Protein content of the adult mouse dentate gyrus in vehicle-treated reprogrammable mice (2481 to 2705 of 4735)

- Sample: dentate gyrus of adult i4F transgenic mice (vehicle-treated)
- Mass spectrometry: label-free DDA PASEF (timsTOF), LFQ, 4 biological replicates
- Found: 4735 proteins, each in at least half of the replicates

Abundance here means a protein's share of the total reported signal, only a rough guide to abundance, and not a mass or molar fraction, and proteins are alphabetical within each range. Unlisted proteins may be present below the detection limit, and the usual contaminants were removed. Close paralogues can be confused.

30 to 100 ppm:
symbol,protein name
2310061I04Rik,RIKEN cDNA 2310061I04 gene
Aatk,Serine/threonine-protein kinase LMTK1
Acaca,Acetyl-CoA carboxylase 1
Adgrb3,Adhesion G protein-coupled receptor B3
Adissp,Adipose-secreted signaling protein
Adss1,Adenylosuccinate synthetase isozyme 1
Agrn,Agrin
Akap10,"A-kinase anchor protein 10, mitochondrial"
Aldh18a1,Delta-1-pyrroline-5-carboxylate synthase
Apba2,Amyloid-beta A4 precursor protein-binding family A member 2
Appl2,DCC-interacting protein 13-beta
Araf,Serine/threonine-protein kinase A-Raf
Arfgef2,Brefeldin A-inhibited guanine nucleotide-exchange protein 2
Arhgap21,Rho GTPase-activating protein 21
Arhgap26,Rho GTPase-activating protein 26
Arl1,ADP-ribosylation factor-like protein 1
Armh3,Armadillo-like helical domain-containing protein 3
Atg2b,Autophagy-related protein 2 homolog B
Bet1,BET1 homolog
Borcs6,BLOC-1-related complex subunit 6
Brk1,Protein BRICK1
Brox,BRO1 domain-containing protein BROX
Cars2,"Probable cysteine--tRNA ligase, mitochondrial"
Ccar1,Cell division cycle and apoptosis regulator protein 1
Ccp110,Centriolar coiled-coil protein of 110 kDa
Ccs,Copper chaperone for superoxide dismutase
Cdipt,CDP-diacylglycerol--inositol 3-phosphatidyltransferase
Cdkl5,Cyclin-dependent kinase-like 5
Chmp7,Charged multivesicular body protein 7
Clic1,Chloride intracellular channel protein 1
Clip3,CAP-Gly domain-containing linker protein 3
Clpp,"ATP-dependent Clp protease proteolytic subunit, mitochondrial"
Coq5,"2-methoxy-6-polyprenyl-1,4-benzoquinol methylase, mitochondrial"
Coq7,"NADPH-dependent 3-demethoxyubiquinone 3-hydroxylase, mitochondrial"
Crbn,Protein cereblon
Ctps1,CTP synthase 1
Daam1,Disheveled-associated activator of morphogenesis 1
Dlgap2,Disks large-associated protein 2
Dlgap3,Disks large-associated protein 3
Dmd,Dystrophin
Dpp9,Dipeptidyl peptidase 9
Efnb2,Ephrin-B2
Ehd4,EH domain-containing protein 4
Eif2b5,Translation initiation factor eIF2B subunit epsilon
Eif3h,Eukaryotic translation initiation factor 3 subunit H
Eif5b,Eukaryotic translation initiation factor 5B
Elavl3,ELAV-like protein 3
Emc4,ER membrane protein complex subunit 4
Enah,Protein enabled homolog
Epb41,Protein 4.1
Exoc3,Exocyst complex component 3
Exoc4,Exocyst complex component 4
Exoc6,Exocyst complex component 6
Exog,"Nuclease EXOG, mitochondrial"
Fabp7,"Fatty acid-binding protein, brain"
Fam114a2,Protein FAM114A2
Fam177a1,Protein FAM177A1
Fbxl15,F-box/LRR-repeat protein 15
Fgf1,Fibroblast growth factor 1
Flad1,FAD synthase
Fsd1l,FSD1-like protein
Fxr1,RNA-binding protein FXR1
Gatad2b,Transcriptional repressor p66-beta
Gatb,"Glutamyl-tRNA(Gln) amidotransferase subunit B, mitochondrial"
Gba2,Non-lysosomal glucosylceramidase
Ggps1,Geranylgeranyl pyrophosphate synthase
Gigyf1,GRB10-interacting GYF protein 1
Glrx2,"Glutaredoxin-2, mitochondrial"
Gnpda2,Glucosamine-6-phosphate deaminase 2
Gpcpd1,Glycerophosphocholine phosphodiesterase GPCPD1
Grik2,"Glutamate receptor ionotropic, kainate 2"
Gtf2f1,General transcription factor IIF subunit 1
Hdhd5,Haloacid dehalogenase-like hydrolase domain-containing 5
Hectd1,E3 ubiquitin-protein ligase HECTD1
Hnrnpab,Heterogeneous nuclear ribonucleoprotein A/B
Homer2,Homer protein homolog 2
Hsdl2,Hydroxysteroid dehydrogenase-like protein 2
Itga6,Integrin alpha-6
Itgam,Integrin alpha-M
Itgb2,Integrin beta-2
Itgb8,Integrin beta-8
Kcmf1,E3 ubiquitin-protein ligase KCMF1
Kifap3,Kinesin-associated protein 3
Kpna1,Importin subunit alpha-5
Kpna6,Importin subunit alpha-7
Lars1,"Leucine--tRNA ligase, cytoplasmic"
Llgl1,Lethal(2) giant larvae protein homolog 1
Lrba,Lipopolysaccharide-responsive and beige-like anchor protein
Lrfn3,Leucine-rich repeat and fibronectin type-III domain-containing protein 3
Lrfn4,Leucine-rich repeat and fibronectin type-III domain-containing protein 4
Lrrc8c,Volume-regulated anion channel subunit LRRC8C
Lrrn1,Leucine-rich repeat neuronal protein 1
Lrtm2,Leucine-rich repeat and transmembrane domain-containing protein 2
Lsm5,U6 snRNA-associated Sm-like protein LSm5
Luzp1,Leucine zipper protein 1
Lyn,Tyrosine-protein kinase Lyn
Lyplal1,Lysophospholipase-like protein 1
Map9,Microtubule-associated protein 9
Mark3,MAP/microtubule affinity-regulating kinase 3
Matk,Megakaryocyte-associated tyrosine-protein kinase
Mbd3,Methyl-CpG-binding domain protein 3
Mctp1,Multiple C2 and transmembrane domain-containing protein 1
Mcts1,Malignant T-cell-amplified sequence 1
Mea1,Male-enhanced antigen 1
Memo1,Protein MEMO1
Mlec,Malectin
Mlip,Muscular LMNA-interacting protein
Mmaa,"Methylmalonic aciduria type A homolog, mitochondrial"
Mrpl15,Large ribosomal subunit protein uL15m
Mrps17,Small ribosomal subunit protein uS17m
Mrps2,Small ribosomal subunit protein uS2m
Msn,Moesin
Msra,Mitochondrial peptide methionine sulfoxide reductase
Msrb2,"Methionine-R-sulfoxide reductase B2, mitochondrial"
Mtmr2,"Phosphatidylinositol-3,5-bisphosphate 3-phosphatase MTMR2"
Mvb12a,Multivesicular body subunit 12A
Nat14,Probable N-acetyltransferase 14
Ndufaf2,NADH dehydrogenase [ubiquinone] 1 alpha subcomplex assembly factor 2
Neb,Nebulin
Nf1,Neurofibromin
Nfix,Nuclear factor 1
Nipa1,Magnesium transporter NIPA1
Nkiras1,NF-kappa-B inhibitor-interacting Ras-like protein 1
Nlgn1,Neuroligin-1
Nrbp2,Nuclear receptor-binding protein 2
Nt5c1a,Cytosolic 5'-nucleotidase 1A
Nt5c2,Cytosolic purine 5'-nucleotidase
Oasl2,2'-5'-oligoadenylate synthase-like protein 2
Olfm1,Noelin
Opa3,Optic atrophy 3 protein homolog
Osbp2,Oxysterol-binding protein 2
Ostc,Oligosaccharyltransferase complex subunit OSTC
Otud6b,Deubiquitinase OTUD6B
Oxsr1,Serine/threonine-protein kinase OSR1
Pacsin3,Protein kinase C and casein kinase II substrate protein 3
Pcnp,PEST proteolytic signal-containing nuclear protein
Pde4b,Phosphodiesterase
Pdlim2,PDZ and LIM domain protein 2
Pex14,Peroxisomal membrane protein PEX14
Pfdn2,Prefoldin subunit 2
Pgs1,"CDP-diacylglycerol--glycerol-3-phosphate 3-phosphatidyltransferase, mitochondrial"
Pkp2,Plakophilin-2
Plcd1,"1-phosphatidylinositol 4,5-bisphosphate phosphodiesterase delta-1"
Plch2,"1-phosphatidylinositol 4,5-bisphosphate phosphodiesterase eta-2"
Plcxd3,PI-PLC X domain-containing protein 3
Pmm2,Phosphomannomutase 2
Pnkd,Probable thioesterase PNKD
Pnma8b,PNMA family member 8B
Polr2a,DNA-directed RNA polymerase II subunit RPB1
Ppp1r16b,Protein phosphatase 1 regulatory inhibitor subunit 16B
Prmt5,Protein arginine N-methyltransferase 5
Prpf6,Pre-mRNA-processing factor 6
Prr36,Proline rich 36
Prrc2b,Proline-rich coiled-coil 2B
Psph,Phosphoserine phosphatase
Ptpn5,Tyrosine-protein phosphatase non-receptor type 5
Ptprj,Receptor-type tyrosine-protein phosphatase eta
Pura,Transcriptional activator protein Pur-alpha
Q8C3W1,Uncharacterized protein C1orf198 homolog
Qrsl1,"Glutamyl-tRNA(Gln) amidotransferase subunit A, mitochondrial"
Rab23,Ras-related protein Rab-23
Rabl6,Rab-like protein 6
Rae1,mRNA export factor
Rasal2,RAS protein activator like 2
Rbbp4,Histone-binding protein RBBP4
Rbm25,RNA-binding protein 25
Rcc1,Regulator of chromosome condensation
Rdx,Radixin
Rem2,GTP-binding protein REM 2
Rhot2,Mitochondrial Rho GTPase 2
Ripor1,Rho family-interacting cell polarization regulator 1
Rnmt,mRNA cap guanine-N(7) methyltransferase
Rpl17,Large ribosomal subunit protein uL22
Rpl26,Large ribosomal subunit protein uL24
Rpl31,Large ribosomal subunit protein eL31
Rps15a,Small ribosomal subunit protein uS8
Sash1,SAM and SH3 domain-containing protein 1
Scaf8,SR-related and CTD-associated factor 8
Scfd2,Sec1 family domain-containing protein 2
Seh1l,Nucleoporin SEH1
Selenof,Selenoprotein F
Sema5a,Semaphorin-5A
Shroom2,Protein Shroom2
Sipa1l3,Signal-induced proliferation-associated 1-like protein 3
Slc25a1,"Tricarboxylate transport protein, mitochondrial"
Slc35f3,Solute carrier family 35 member F3
Slit1,Slit homolog 1 protein
Slitrk2,SLIT and NTRK-like protein 2
Slmap,Sarcolemmal membrane-associated protein
Sltm,SAFB-like transcription modulator
Smarcb1,SWI/SNF-related matrix-associated actin-dependent regulator of chromatin subfamily B member 1
Smc3,Structural maintenance of chromosomes protein 3
Smcr8,Guanine nucleotide exchange protein SMCR8
Smn1,Survival motor neuron protein
Snap29,Synaptosomal-associated protein 29
Snapin,SNARE-associated protein Snapin
Sntb1,Beta-1-syntrophin
Snx16,Sorting nexin-16
Sord,Sorbitol dehydrogenase
Sphkap,A-kinase anchor protein SPHKAP
Stim2,Stromal interaction molecule 2
Stx6,Syntaxin-6
Tacc1,Transforming acidic coiled-coil-containing protein 1
Taf6l,TAF6-like RNA polymerase II p300/CBP-associated factor-associated factor 65 kDa subunit 6L
Tagln,Transgelin
Tamalin,General receptor for phosphoinositides 1-associated scaffold protein
Tbk1,Serine/threonine-protein kinase TBK1
Tceal3/Tceal5,Transcription elongation factor A protein-like 3
Tex2,Testis-expressed protein 2
Tfg,TFG protein
Thumpd3,tRNA (guanine(6)-N(2))-methyltransferase THUMP3
Tmem132b,Transmembrane protein 132B
Tmt1a,Methyltransferase like 7A1
Trappc12,Trafficking protein particle complex subunit 12
Trappc8,Trafficking protein particle complex 8
Tut7,Terminal uridylyltransferase 7
Uba2,SUMO-activating enzyme subunit 2
Uckl1,Uridine-cytidine kinase-like 1
Usp47,Ubiquitin carboxyl-terminal hydrolase 47
Vars2,"Valine--tRNA ligase, mitochondrial"
Vps13d,Vacuolar protein sorting 13D
Wars2,"Tryptophan--tRNA ligase, mitochondrial"
Washc1,WASH complex subunit 1
Yipf3,Protein YIPF3
Znf706,Zinc finger protein 706